# Zinc finger CCCH domain-containing protein 15 (ZC3H15) in Gallus gallus

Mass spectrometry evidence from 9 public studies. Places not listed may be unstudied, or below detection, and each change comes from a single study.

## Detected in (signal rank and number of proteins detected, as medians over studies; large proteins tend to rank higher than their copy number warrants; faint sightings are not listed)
- bursa of Fabricius (Gallus gallus with Reticuloendotheliosis virus) — #740 of 5600 (1 study)
- midbrain — #1500 of 5800 (1 study)
- DF-1 cells — #1100 of 2800 (1 study)
- DT40 cells — #1500 of 5100 (2 studies, 960 to 2000)
- DF-1 cells (Gallus gallus with Infectious bursal disease virus) — #1200 of 2900 (1 study)
- chondrogenic micromass culture — #1800 of 5900 (1 study)
- liver — #2300 of 5300 (1 study)
- brain — #2700 of 6300 (1 study)

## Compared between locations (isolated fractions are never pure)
- migrasomes (collagen) vs cell body [Gallus gallus embryo cells]: 1.9-fold lower (n=3)
- migrasomes (trypsin) vs cell body [Gallus gallus embryo cells]: 2.2-fold lower (n=2)